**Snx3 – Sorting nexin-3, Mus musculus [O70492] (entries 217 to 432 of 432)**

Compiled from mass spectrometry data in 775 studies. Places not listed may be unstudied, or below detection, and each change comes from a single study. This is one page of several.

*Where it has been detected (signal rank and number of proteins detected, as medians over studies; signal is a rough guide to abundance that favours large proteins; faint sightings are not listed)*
  Hoxb8-derived neutrophils | rank 1300 of 3900 (1 study)
  lung tumor | rank 1500 of 5000 (2 studies, 1400 to 1600)
  skeletal muscle | rank 1300 of 3700 (12 studies, middle half 940 to 1500)
  retina | rank 1400 of 4500 (11 studies, middle half 1100 to 1500)
  cecal submucosal edema | rank 950 of 2100 (1 study)
  lung adenocarcinoma cells | rank 1600 of 5500 (1 study)
  lymph node fibroblastic reticular cells | rank 1100 of 2800 (1 study)
  oocytes and preimplantation embryos | rank 1100 of 2600 (1 study)
  embryo head | rank 1800 of 7400 (1 study)
  bone marrow neutrophils | rank 1400 of 4000 (3 studies, 1300 to 2700)
  proximal colon | rank 1600 of 5900 (1 study)
  hippocampus | rank 1400 of 4300 (40 studies, middle half 930 to 1800)
  brain endothelial cells | rank 1300 of 3700 (6 studies, 370 to 2000)
  naive CD4+ T cells | rank 1300 of 3800 (3 studies, 1200 to 3000)
  AML cells | rank 1600 of 5600 (1 study)
  intestinal epithelial cells | rank 1800 of 7300 (1 study)
  B cells | rank 1700 of 6000 (3 studies, 910 to 3600)
  ileum | rank 1700 of 6100 (1 study)
  dentate gyrus granule cell layer | rank 1300 of 3700 (1 study)
  cecum | rank 1400 of 4200 (1 study)
  C2C12 myoblasts | rank 900 of 1700 (1 study)
  extensor digitorum longus muscle | rank 1300 of 3400 (2 studies, 1100 to 1500)
  small intestine epithelium | rank 1400 of 4200 (2 studies, 920 to 2000)
  blood plasma | rank 1100 of 2400 (1 study)
  gastrocnemius muscle | rank 1400 of 3800 (4 studies, 890 to 1800)
  brown adipose tissue | rank 1500 of 4500 (10 studies, middle half 1200 to 1700)
  ventral tegmental area | rank 1300 of 3200 (1 study)
  T cells | rank 1900 of 6800 (2 studies, 1100 to 2700)
  activated splenocytes | rank 1600 of 5000 (1 study)
  somites | rank 2000 of 7500 (1 study)
  retinal progenitor cells | rank 1600 of 4700 (1 study)
  alveolar type 2 cells | rank 1400 of 3700 (1 study)
  flexor digitorum brevis muscle | rank 950 of 1700 (1 study)
  cerebral cortex | rank 1600 of 4500 (15 studies, middle half 1000 to 1700)
  colonic mucus | rank 920 of 1500 (1 study)
  frontal cortex | rank 1600 of 4200 (3 studies, 560 to 2200)
  cortical cultures (Mus musculus with Human alphaherpesvirus 1) | rank 1600 of 4100 (1 study)
  mixed forebrain culture | rank 1400 of 3300 (1 study)
  motor cortex | rank 1100 of 2100 (1 study)
  MIN6 cells | rank 1800 of 5600 (2 studies, 1500 to 2200)
  submandibular gland | rank 1500 of 3900 (1 study)
  anterior presomitic mesoderm | rank 2100 of 7500 (1 study)
  corpus callosum | rank 1800 of 5100 (2 studies, 1700 to 1800)
  hippocampal slice culture | rank 1000 of 1800 (1 study)
  bone marrow pro/pre-B cells | rank 1600 of 4200 (1 study)
  heart | rank 1500 of 3700 (31 studies, middle half 1200 to 1800)
  2-cell embryo | rank 1100 of 1800 (2 studies, 610 to 1600)
  full-grown oocytes | rank 1200 of 2200 (1 study)
  thalamus | rank 2400 of 8800 (1 study)
  posterior presomitic mesoderm | rank 2200 of 7400 (1 study)
  EpH4 cells | rank 1100 of 1800 (1 study)
  superior mesenteric artery | rank 1300 of 2400 (1 study)
  suprachiasmatic nucleus | rank 1000 of 1500 (1 study)
  TtT/GF cells | rank 1200 of 2000 (1 study)
  thoracic aorta | rank 2300 of 7900 (1 study)
  jejunum | rank 1900 of 5400 (3 studies, 1500 to 2900)
  ventral mesencephalon | rank 1000 of 1500 (1 study)
  activated T cells | rank 1300 of 2300 (1 study)
  colon (Mus musculus with Citrobacter rodentium) | rank 1800 of 4700 (1 study)
  B16-F10 cells | rank 2300 of 7400 (1 study)
  Paneth cells | rank 1800 of 4600 (1 study)
  bone marrow inflammatory monocytes | rank 2200 of 6700 (1 study)
  glomeruli | rank 2700 of 9700 (1 study)
  fetal liver HSPCs | rank 1700 of 3800 (1 study)
  lens fiber cells | rank 1300 of 2400 (1 study)
  pulmonary artery smooth muscle cells | rank 1300 of 2200 (1 study)
  mesangial cells | rank 1700 of 3500 (1 study)
  naive CD8+ T cells | rank 1900 of 4700 (2 studies, 1500 to 2400)
  T-cell blasts | rank 1800 of 4100 (1 study)
  colon epithelial cells | rank 1900 of 4700 (5 studies, 1100 to 2600)
  forebrain excitatory neurons | rank 1900 of 4700 (1 study)
  synovial fluid | rank 1300 of 2000 (1 study)
  blood myeloid cells | rank 2200 of 6000 (1 study)
  ear dermis | rank 1300 of 2000 (1 study)
  cardiomyocytes | rank 2200 of 5800 (2 studies, 1900 to 2500)
  B16 cells | rank 2200 of 5600 (1 study)
  podocytes | rank 2200 of 5500 (2 studies, 1600 to 2700)
  lineage-negative bone marrow cells | rank 1900 of 4000 (1 study)
  heart infarct border zone | rank 1600 of 2900 (1 study)
  cortical neurons (Mus musculus with West Nile virus) | rank 2100 of 4800 (1 study)
  muscle satellite cells | rank 1600 of 2700 (1 study)
  Paneth cells (Mus musculus with Salmonella enterica) | rank 2100 of 4600 (1 study)
  cerebrospinal fluid | rank 1700 of 2800 (1 study)
  pre-B cells | rank 1800 of 3100 (1 study)
  sperm | rank 2100 of 4600 (2 studies, 2000 to 2300)
  LLC cells | rank 2400 of 5500 (1 study)
  ML-1 cells | rank 2700 of 7000 (1 study)
  diaphragm | rank 2600 of 6100 (1 study)
  peritoneal mast cells | rank 2300 of 4700 (1 study)
  aortic root | rank 1700 of 2400 (1 study)
  Th17 cells | rank 1900 of 3100 (1 study)
  cortical astrocytes | rank 2200 of 3900 (2 studies, 800 to 3500)
  Th2 cells | rank 3000 of 7200 (2 studies, 2400 to 3500)
  activated CD4+ T cells | rank 2400 of 4600 (2 studies, 2300 to 2500)
  natural killer cells | rank 2600 of 4600 (1 study)
  colon epithelium (Mus musculus with Citrobacter rodentium) | rank 3100 of 6300 (1 study)
  KPK cells | rank 2500 of 3700 (1 study)
  N9 microglia | rank 3500 of 6300 (1 study)
  NSC-34 cells | rank 3800 of 6300 (1 study)

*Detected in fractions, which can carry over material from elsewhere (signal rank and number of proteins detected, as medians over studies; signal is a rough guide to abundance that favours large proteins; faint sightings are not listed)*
  bone marrow-derived macrophages, phagosomes | rank 160 of 2100 (1 study)
  kidney, nuclear extract | rank 350 of 7200 (1 study)
  reprogrammed hepatocytes, culture medium | rank 180 of 1700 (1 study)
  GT1-7 cells, light organelle pellet | rank 330 of 3500 (1 study)
  E0771 LM2 cells, plasma membrane | rank 340 of 3300 (1 study)
  GT1-7 cells, mitochondria | rank 360 of 3400 (1 study)
  hepatic stellate cells, cytosol | rank 360 of 3100 (1 study)
  cortical neuron soma, soma | rank 490 of 5800 (1 study)
  RAW264.7 cells, phagosomes | rank 350 of 2800 (1 study)
  B16-F1 cells, extracellular vesicles | rank 260 of 1500 (1 study)
  B16-F1R2 cells, extracellular vesicles | rank 270 of 1500 (1 study)
  C2C12 cells, cytoplasm | rank 590 of 6900 (1 study)
  mesothelial cells, cytosol | rank 540 of 4200 (1 study)
  brain microvessels, microvascular fragments | rank 810 of 9100 (1 study)
  mesothelial cells, membranes | rank 670 of 6000 (1 study)
  bone marrow, membranes | rank 820 of 8500 (1 study)
  small intestinal epithelial cells, cytosol | rank 630 of 4900 (1 study)
  cortical neuron neurites, neurites | rank 610 of 4500 (1 study)
  B16-F10 cells, extracellular vesicles | rank 360 of 1400 (2 studies, 330 to 390)
  dermal microvascular endothelial cells, extracellular vesicles | rank 570 of 3300 (1 study)
  lung, nuclear extract | rank 860 of 7400 (1 study)
  bone marrow-derived dendritic cells, phagosomes | rank 480 of 2300 (1 study)
  hepatic stellate cells, membranes | rank 640 of 3900 (1 study)
  embryonic fibroblasts, membranes | rank 710 of 3700 (1 study)
  astrocytes, culture medium | rank 710 of 3400 (1 study)
  brain, pericentric heterochromatin | rank 650 of 2800 (1 study)
  liver, nuclear extract | rank 990 of 6500 (1 study)
  striatum, synaptosomes | rank 1100 of 7800 (1 study)
  hippocampus, synaptosomes | rank 890 of 5000 (3 studies, 810 to 1900)
  bone marrow, cytoplasm | rank 1100 of 7300 (1 study)
  cortical neurons, membranes | rank 600 of 2100 (1 study)
  liver, extracellular matrix | rank 720 of 2800 (1 study)
  gonadal white adipocytes, culture medium | rank 1200 of 6900 (1 study)
  liver, post-nuclear supernatant | rank 900 of 3800 (1 study)
  hippocampus, P2 membrane fraction | rank 790 of 2900 (1 study)
  bone marrow neutrophils, neutrophil extracellular traps | rank 1000 of 4600 (1 study)
  small intestinal epithelial cells, membranes | rank 1200 of 6400 (1 study)
  brain, nucleus | rank 830 of 3100 (1 study)
  iKras PDAC cells, OOPS organic phase | rank 790 of 2600 (1 study)
  frontal cortex, synaptosomes | rank 850 of 3000 (1 study)
  J774 macrophages, light membranes | rank 870 of 3100 (1 study)
  MH-S cells, extracellular vesicles | rank 1000 of 4300 (1 study)
  liver, membranes | rank 950 of 3500 (1 study)
  inferior colliculus, synaptosome-enriched P2 fraction | rank 1200 of 4700 (1 study)
  hippocampus, cytosol | rank 1500 of 7800 (1 study)
  cerebral cortex, cytosol | rank 1600 of 8200 (1 study)
  retina, membranes | rank 1200 of 4200 (1 study)
  liver, cytoplasm | rank 1600 of 6600 (1 study)
  cerebral cortex, synaptosomes | rank 1900 of 8100 (1 study)
  embryonic stem cells, nucleus | rank 1900 of 6700 (1 study)

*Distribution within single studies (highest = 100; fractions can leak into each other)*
  blastocyst 100, morula 60, germinal vesicle oocytes 56, 1-cell embryo 44, down to 4-cell embryo 23
  glomerular endothelial cells 100, mesangial cells 43, podocytes 42
  lung 100, spleen 56, thymus 44, kidney 16
  sciatic nerve 100, dorsal spinal cord 95, dorsal root ganglion 61, paw skin 45
  fractions of 4T1 cells: blebbisomes 100, large extracellular vesicles 55, small extracellular vesicles 43, motile vesicles 33, down to 2800 g pellet 16

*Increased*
  aorta arch of adult male Ldlr-/- mice; high-fat diet vs normal chow diet: 1.5× (n=5)
  aorta of Ldlr-deficient mice; high-fat diet vs regular chow diet, 6 months: 1.8× (n=4)
  CD8+ T cells from wild-type mice; CD3/CD28 stimulation for 48 h vs not stimulated, Foxk1 knockout: 1.9× (n=4)
  isolated colonic epithelial cells of mice; Citrobacter rodentium infection (14 days) vs uninfected, in epithelial Dhps-deleted mice: 3.9× (n=3)
  heart tissue of mice; heterozygous Chchd10 mutant knock-in vs wild type: 1.4× (n=4)
  paraffin-embedded ileum of female C57BL/6 mice; Schistosoma mansoni infection (7 weeks) vs uninfected: quantified only in week 7 infected (n=3)
  immortalized bone-marrow-derived macrophages from mice; Pam3CSK4 (100 ng/mL, 6 h) vs untreated: 1.6× (n=3)
  cultured primary mouse mast cells; IL-4 vs untreated: 1.8× (n=4)
  cultured primary mouse mast cells; IgE and IL-4 vs untreated: 1.9× (n=4)
  cultured primary mouse mast cells; IgE and IL-33 vs untreated: 1.8× (n=4)
  cultured primary mouse mast cells; IL-4 and IL-33 vs untreated: 2.7× (n=4)
  cultured primary mouse mast cells; IgE, IL-4 and IL-33 vs untreated: 2.4× (n=4)
  mouse MH22a hepatoma cells; tirapazamine-resistant subline (kept in 5 µM tirapazamine) vs parental line: 2.5× (n=3)
  mouse NIH-3T3 fibroblasts; valinomycin vs vehicle: 2.1× (n=3)
  mouse NIH-3T3 fibroblasts; valinomycin with oleic acid vs valinomycin alone: 1.7× (n=3)
  oocytes isolated from mouse ovaries; postnatal day 15 vs day 10: 1.7× (n=6)
  phagosomes isolated from RAW264.7 mouse macrophages; IFN-γ activation vs resting: 2.3× (n=3)
  right ventricle of mice; Pkp2 conditional knockout vs control: 1.3× (n=5)
  sorted male germ cells from mouse testis; early pachytene vs zygotene spermatocytes: 2.2× (n=3)
  testis of 11-month-old male mice; human aromatase overexpression (AROM+) vs wild type: 1.5× (n=3)

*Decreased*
  secreted proteins in concentrated culture supernatant of mouse 9091 pancreatic cancer cells; trametinib plus nintedanib (3 days) vs untreated: 1.7× (n=3)
  aorta segments of adult male Apoe-/- mice; angiotensin II infusion vs saline: 1.9× (n=48)
  splenic CD23+ B cells from mice, purified and stimulated in vitro; TLR9 ligand added vs none, in Rock1 knockout B cells stimulated with anti-IgM and anti-CD40: 1.3× (n=4)
  decellularized extracellular matrix of colon from mice; DSS colitis day 80 vs healthy: 2.4× (n=5)
  EpCAM+ colonic epithelial cells sorted from distal colon of C57BL/6 mice; wild-type C. rodentium-attached cells (6 dpi) vs uninfected: 2.3× (n=3)
  EpCAM+ colonic epithelial cells sorted from distal colon of C57BL/6 mice; CRM12 C. rodentium-attached cells (6 dpi) vs uninfected: 2.2× (n=3)
  EpCAM+ colonic epithelial cells sorted from distal colon of C57BL/6 mice; C. rodentium-attached vs non-attached cells, wild-type infection at 6 dpi: 1.6× (n=3)
  EpCAM+ colonic epithelial cells sorted from distal colon of C57BL/6 mice; C. rodentium-attached vs non-attached cells, CRM12 infection at 6 dpi: 1.6× (n=3)
  immortalized mouse macrophages with CRISPR MARCKS knockout; LPS (24 h) vs untreated, in MARCKS knockout cells: 1.6× (n=3)
  whole lenses of postnatal day 30 C57BL/6J mice vs whole lenses of postnatal day 1 C57BL/6J mice; postnatal day 30 vs postnatal day 1, wild type: 1.6× (n=3)
  sorted male germ cells from mouse testis; zygotene vs leptotene spermatocytes: 4.2× (n=3)

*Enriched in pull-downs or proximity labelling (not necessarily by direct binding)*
  streptavidin pull-downs of biotinylated proteins from cortex of adult mice with astrocyte-specific AAV expression; astrocyte TurboID pull-down vs tdTomato control pull-down, both PBS-injected: 4.5× (n=3)
  streptavidin pull-downs of biotinylated proteins from cortex of adult mice with astrocyte-specific AAV expression; astrocyte TurboID pull-down vs tdTomato control pull-down, both LPS-injected: 8.4× (n=3)
  BioID streptavidin pull-downs from cultured mouse cortical neurons; TGOLN BioID pull-down vs luciferase BioID control: 2.9× (n=3)
  streptavidin pull-downs from mouse cells expressing ectromelia virus C15 protein constructs; C15-TurboID proximity labeling vs 802-TurboID control: 3.2× (n=5)
  streptavidin pull-downs from sternocleidomastoid muscle of biotin-injected mice; neurofascin-155-TurboID proximity labelling vs no-TurboID control: quantified only in Nfasc-TurboID (n=2)
  streptavidin pull-downs of APEX2-biotinylated proteins from the substantia nigra pars compacta of adult mice with Anxa1-Cre-targeted dopamine neurons; Anxa1-Cre APEX2 pull-down vs Cre-negative control, Lrrk2 G2019S vehicle: 6.5× (n=3)
  anti-inceptor immunoprecipitates from testis of adult wild-type mice vs anti-IgG isotype control immunoprecipitates from testis of adult wild-type mice; inceptor antibody IP vs isotype control IP: 59× (n=6)
  streptavidin pull-downs from ventral midbrain of adult mice with APEX2 expressed in dopaminergic neurons; APEX2 labeling vs APEX2-negative control: quantified only in VM APEX2 (n=4)

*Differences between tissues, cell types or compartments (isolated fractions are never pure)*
  extracellular vesicles from mouse 4T1 breast cancer cells; MoVes vs large EVs: 1.9× lower (n=3)
  Mus musculus; brain capillary fraction vs whole brain lysate: 6.6× lower (n=4)
  Mus musculus; isolated brain endothelial cells vs full brain tissue: 2× higher (n=4)
  Mus musculus; GFP-positive interneurons vs GFP-negative cells, both from sham mice: 1.7× lower (n=6)
  Mus musculus; dorsal spinal cord vs dorsal root ganglia: 1.6× higher (n=6)
  FACS-sorted cells from mouse embryonic stem cell-derived gastruloids; RFP-positive vs reporter-negative cells: 1.5× higher (n=3)
  Mus musculus; heart vs skeletal muscle: 1.7× higher (n=4)
  Mus musculus; kidney vs brain: 1.4× higher (n=2)
  Mus musculus nuclear extract; kidney vs liver, ZT4: 3.5× higher (n=3)
  Mus musculus nuclear extract; kidney vs liver, ZT7: 3× higher (n=3)
  Mus musculus; lung vs kidney: 5.5× higher (n=3)
  Mus musculus; mesangial cells vs endothelial cells: 2.3× lower (n=5)
  mouse neural stem cells; nucleus vs whole cell input: 2× lower (n=4)
  mouse neural stem cells; nucleus vs cytosol: 1.6× lower (n=4)
  Mus musculus; sorted mast cells vs total peritoneal exudate cells: 2.5× lower (n=6)
  Mus musculus; podocytes vs endothelial cells: 2.4× lower (n=5)
  Mus musculus; epithelial cell-enriched fraction vs whole jejunum tissue: 1.6× lower (n=9)
  Mus musculus; telencephalon vs cerebellum: 1.6× higher (n=4)

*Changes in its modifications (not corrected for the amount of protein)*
  S72 phosphorylation (O70492): mouse embryonic stem cells grown in SILAC medium; etoposide (0.5 µM, 4 h) vs untreated: 1.5× lower (n=2)
  S72 phosphorylation (O70492): liver of mice; long-acting glucagon analogue vs vehicle, chow diet: 6.3× higher (n=4)
  S72 phosphorylation (O70492): liver of mice; long-acting glucagon analogue vs vehicle, wild type on high-fat diet: 2.7× higher (n=4)
  S72 phosphorylation (Q78ZM0): quiescent primary lung fibroblasts from mice, grown to confluence in culture; 450 mOsm/l medium vs 350 mOsm/l control, both at 37 °C: 1.5× lower (n=2)
  S72 phosphorylation (O70492): mouse NMuMG mammary epithelial cells stably expressing the indicated construct; Fgfr2 lacking exon 18 overexpression vs GFP: 1.6× lower (n=4)